Title: Vps4b (Vacuolar protein sorting-associated protein 4B) in Mus musculus (entries 1 to 179 of 359)

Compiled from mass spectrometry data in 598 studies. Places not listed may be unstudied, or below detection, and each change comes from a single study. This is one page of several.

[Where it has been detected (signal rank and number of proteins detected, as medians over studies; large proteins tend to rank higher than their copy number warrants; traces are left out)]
* IMG microglial cells | rank 630 of 7700 (2 studies, 620 to 630)
* large intestine | rank 790 of 7300 (1 study)
* hematopoietic progenitor cells | rank 780 of 6600 (1 study)
* activated B cells | rank 850 of 7800 (2 studies, 680 to 1000)
* bone marrow neutrophils | rank 600 of 3700 (4 studies, 230 to 770)
* MIN6 cells | rank 790 of 5600 (2 studies, 620 to 960)
* macrophages | rank 780 of 5500 (2 studies, 770 to 790)
* lung fibroblasts | rank 900 of 7100 (1 study)
* preosteoclasts | rank 800 of 5600 (1 study)
* Ba/F3 cells | rank 760 of 4900 (3 studies, 730 to 1100)
* liver sinusoidal endothelial cells | rank 890 of 6500 (1 study)
* natural killer cells | rank 750 of 4600 (2 studies, 550 to 940)
* thymus | rank 980 of 7800 (3 studies, 790 to 1100)
* colon epithelium (Mus musculus with Citrobacter rodentium) | rank 880 of 6300 (1 study)
* immortalized bone marrow-derived macrophages | rank 740 of 4400 (5 studies, 550 to 1400)
* kidney glomerulus | rank 1100 of 8800 (1 study)
* C2C12 cells | rank 890 of 6100 (2 studies, 870 to 920)
* lung neutrophils | rank 730 of 4000 (2 studies, 530 to 940)
* Hoxb8-derived macrophages | rank 830 of 5100 (2 studies, 720 to 950)
* AML cells | rank 880 of 5600 (1 study)
* pluripotent stem cells | rank 990 of 7000 (1 study)
* blood progenitor cells | rank 1100 of 8300 (1 study)
* MutuDC cells | rank 980 of 6400 (1 study)
* spermatocytes | rank 1000 of 7000 (1 study)
* blood myeloid cells | rank 950 of 6000 (1 study)
* mast cells | rank 990 of 6600 (1 study)
* stomach | rank 1100 of 7700 (3 studies, 820 to 1600)
* activated splenocytes | rank 890 of 5000 (1 study)
* iKras PDAC cells | rank 900 of 5100 (1 study)
* femur | rank 1000 of 6200 (1 study)
* naive CD4+ T cells | rank 770 of 3500 (4 studies, 190 to 1500)
* spinal cord stem cell cultures | rank 930 of 4900 (1 study)
* forearm bone | rank 1100 of 6400 (1 study)
* somites | rank 1200 of 7500 (1 study)
* skin fibroblasts | rank 990 of 5400 (1 study)
* synovial fluid cells | rank 770 of 3100 (1 study)
* N9 microglia | rank 1100 of 6300 (1 study)
* spleen | rank 1100 of 6300 (12 studies, middle half 980 to 1200)
* small intestine | rank 1100 of 6000 (2 studies, 780 to 1400)
* bone marrow-derived macrophages | rank 840 of 3600 (13 studies, middle half 740 to 1200)
* subcutaneous white adipose tissue | rank 1100 of 5900 (2 studies)
* Th2 cells | rank 1200 of 7200 (2 studies, 820 to 1600)
* mammary tumor cells | rank 740 of 2700 (1 study)
* gonadal adipose tissue | rank 1100 of 6400 (1 study)
* anterior presomitic mesoderm | rank 1200 of 7500 (1 study)
* cytotoxic T cells | rank 1200 of 6600 (5 studies, 1100 to 1300)
* colon (Mus musculus with Citrobacter rodentium) | rank 990 of 4700 (1 study)
* spinal cord neural stem cells | rank 1100 of 5400 (1 study)
* B cells | rank 1100 of 6000 (3 studies, 600 to 1100)
* bone marrow inflammatory monocytes | rank 1200 of 6700 (1 study)
* pelvis | rank 1200 of 6100 (1 study)
* γδT17 cells | rank 1200 of 6100 (1 study)
* intestine | rank 1300 of 7600 (3 studies, 460 to 1600)
* T cells | rank 1200 of 6100 (3 studies, 820 to 1400)
* BMA3.1A7 cells | rank 1100 of 5500 (1 study)
* paw skin | rank 1300 of 6900 (2 studies, 1200 to 1300)
* liver endothelial cells | rank 990 of 4100 (1 study)
* splenic red pulp macrophages | rank 1200 of 6400 (1 study)
* marginal zone B cells | rank 1100 of 4900 (1 study)
* spleen B cells | rank 1200 of 5900 (2 studies)
* peritoneal macrophages | rank 1300 of 6800 (1 study)
* splenic marginal zone B cells | rank 1100 of 4900 (1 study)
* leukemia stem cells | rank 1200 of 6100 (2 studies, 1100 to 1300)
* ovary | rank 1300 of 6900 (2 studies)
* spleen T cells | rank 910 of 3300 (1 study)
* posterior presomitic mesoderm | rank 1400 of 7400 (1 study)
* CD8+ T cells | rank 1200 of 6100 (14 studies, middle half 1100 to 1400)
* gastric epithelial cells | rank 1000 of 4400 (1 study)
* bone marrow | rank 1100 of 4400 (4 studies, 730 to 1300)
* retinal progenitor cells | rank 1100 of 4700 (1 study)
* T-cell blasts | rank 1000 of 4100 (1 study)
* LM3 cells | rank 1200 of 5800 (1 study)
* neocortex | rank 1200 of 5100 (1 study)
* gastruloids | rank 1100 of 5000 (1 study)
* LLC cells | rank 1200 of 5500 (1 study)
* pericytes | rank 1100 of 5000 (1 study)
* tear fluid | rank 590 of 1300 (2 studies, 540 to 630)
* cultured microglia | rank 1400 of 7000 (1 study)
* Hoxb8-derived neutrophils | rank 1000 of 3900 (1 study)
* lung tumor | rank 1200 of 5500 (1 study)
* CD4+ T cells | rank 1300 of 6100 (9 studies, middle half 860 to 1500)
* mini-oocytes | rank 1300 of 6000 (1 study)
* blastocyst | rank 1100 of 4400 (3 studies, 670 to 1600)
* hepatocytes | rank 1300 of 6600 (3 studies, 430 to 2700)
* dorsal root ganglion macrophages | rank 720 of 1900 (1 study)
* embryonic stem cells | rank 1200 of 5000 (24 studies, middle half 1000 to 1600)
* forebrain | rank 1500 of 7600 (1 study)
* podocytes | rank 1300 of 5500 (2 studies, 1100 to 1400)
* ileum | rank 1300 of 6100 (1 study)
* neuroblastoma tumor | rank 1600 of 8200 (2 studies, 1400 to 1800)
* blood basophils | rank 1100 of 3700 (1 study)
* RAW264.7 cells | rank 1100 of 3800 (6 studies, 510 to 1200)
* CGR8 cells | rank 1400 of 6000 (1 study)
* fibroblasts | rank 1400 of 6400 (2 studies, 1100 to 1700)
* distal colon | rank 1400 of 6000 (1 study)
* Pfa1 cells | rank 1100 of 4100 (1 study)
* BV-2 cells | rank 1400 of 6000 (5 studies, 820 to 1800)
* NIH-3T3 cells | rank 1300 of 5300 (6 studies, 640 to 1700)
* embryonic cerebral cortex | rank 1400 of 6200 (2 studies, 1300 to 1500)
* MH22a cells | rank 1400 of 6300 (1 study)
* intestinal crypts | rank 1100 of 3800 (2 studies, 660 to 1600)
* intestinal organoids | rank 1200 of 4600 (3 studies, 1000 to 2500)
* microglia | rank 1400 of 6000 (9 studies, middle half 1200 to 1600)
* immortalized macrophages | rank 1100 of 3400 (2 studies, 890 to 1300)
* J774A.1 cells | rank 1400 of 5900 (1 study)
* spinal cord macrophages | rank 1700 of 8400 (1 study)
* tenocytes | rank 1400 of 6200 (1 study)
* E0771 cells | rank 1400 of 6000 (1 study)
* proximal colon | rank 1400 of 5900 (1 study)
* pancreatic cancer cells | rank 1600 of 7100 (1 study)
* bEnd.3 cells | rank 1400 of 5300 (2 studies, 1300 to 1400)
* induced regulatory T cells | rank 1200 of 3800 (1 study)
* Hoxb8 progenitor cells | rank 1300 of 4800 (1 study)
* hepatoma cells | rank 1800 of 8600 (1 study)
* lymph node T cells | rank 1600 of 7000 (1 study)
* lens fiber cells | rank 920 of 2300 (1 study)
* embryonic fibroblasts | rank 1500 of 5900 (22 studies, middle half 1300 to 1700)
* jejunum | rank 1400 of 5400 (3 studies, 1100 to 3100)
* bone marrow pro/pre-B cells | rank 1200 of 4200 (1 study)
* cortical astrocytes | rank 1600 of 6500 (1 study)
* alveolar macrophages | rank 1300 of 4000 (1 study)
* pancreas | rank 1700 of 7400 (2 studies)
* AML12 cells | rank 1500 of 5600 (2 studies, 1200 to 1800)
* glomeruli | rank 2000 of 9700 (1 study)
* preMegE bone marrow progenitors | rank 1300 of 4200 (1 study)
* B16-F10 cells | rank 1700 of 7400 (1 study)
* pancreatic epithelial cells | rank 1500 of 5400 (1 study)
* bone marrow monocytes | rank 1300 of 4100 (1 study)
* gonadal white adipocytes | rank 1800 of 7600 (1 study)
* naive CD8+ T cells | rank 1400 of 4700 (2 studies, 1200 to 1600)
* preCFU-E bone marrow progenitors | rank 1300 of 4400 (1 study)
* Paneth cells | rank 1400 of 4600 (1 study)
* small cell lung cancer cells | rank 1600 of 5700 (1 study)
* cortical thymic epithelial cells | rank 1100 of 2900 (1 study)
* late 2-cell embryo | rank 1500 of 5200 (2 studies, 1400 to 1500)
* RAW264.7 cells (Mus musculus with Streptococcus suis) | rank 1100 of 2800 (1 study)
* skin | rank 1100 of 2600 (3 studies, 940 to 1400)
* saliva | rank 1100 of 2700 (1 study)
* thalamus | rank 2000 of 8800 (1 study)
* B16 cells | rank 1600 of 5600 (1 study)
* MEF cells | rank 1500 of 5100 (1 study)
* dorsal root ganglion | rank 1900 of 7900 (3 studies, 1600 to 2000)
* kidney abscess (Mus musculus with Staphylococcus aureus) | rank 980 of 2100 (1 study)
* late 1-cell embryo | rank 1600 of 5200 (2 studies, 1300 to 1800)
* tail tendon | rank 1000 of 2300 (1 study)
* activated CD4+ T cells | rank 1500 of 4600 (2 studies, 630 to 2300)
* diaphragm | rank 1700 of 6100 (1 study)
* Paneth cells (Mus musculus with Salmonella enterica) | rank 1500 of 4600 (1 study)
* colon | rank 1300 of 3300 (12 studies, middle half 1100 to 1400)
* calvaria | rank 1500 of 4600 (1 study)
* aorta | rank 1500 of 4400 (3 studies, 930 to 1800)
* testis | rank 1800 of 6600 (6 studies, 1100 to 3600)
* peritoneal exudate cells | rank 1500 of 4700 (1 study)
* osteoclasts | rank 1300 of 3400 (1 study)
* kidney (Mus musculus with Mouse kidney parvovirus) | rank 1000 of 2100 (1 study)
* epididymal white adipose tissue | rank 1700 of 5500 (2 studies, 1500 to 1900)
* renal proximal tubule cells | rank 1000 of 2000 (1 study)
* NSC-34 cells | rank 1800 of 6300 (1 study)
* Neuro-2a cells | rank 1900 of 6900 (3 studies, 1600 to 2000)
* lung | rank 1700 of 5400 (20 studies, middle half 1100 to 1900)
* Hepa 1-6 cells | rank 1800 of 6100 (2 studies, 1600 to 2000)
* kidney tubules | rank 1800 of 6100 (2 studies, 1600 to 1900)
* sciatic nerve | rank 1700 of 5500 (6 studies, 1400 to 1900)
* alveolar type 2 cells | rank 1400 of 3700 (1 study)
* liver-recruited macrophages | rank 1600 of 4600 (1 study)
* head | rank 1800 of 5800 (1 study)
* cecum | rank 1500 of 4200 (1 study)
* lineage-negative bone marrow cells | rank 1500 of 4000 (1 study)
* liver | rank 1700 of 5100 (66 studies, middle half 1400 to 2000)
* visceral adipose tissue | rank 1900 of 6300 (2 studies, 1700 to 2000)
* nucleus accumbens | rank 1700 of 5400 (1 study)
* reprogrammed hepatocytes | rank 1400 of 3800 (1 study)
* thoracic aorta | rank 2100 of 7900 (1 study)
* mIMCD-3 cells | rank 1700 of 5100 (2 studies, 1300 to 2100)
* colon epithelial cells | rank 1600 of 4700 (5 studies, 1400 to 1900)
* peripheral nerve | rank 1300 of 2900 (1 study)
* fetal liver HSPCs | rank 1500 of 3800 (1 study)
* embryo head | rank 2100 of 7400 (1 study)
* reticulocytes | rank 1100 of 1900 (1 study)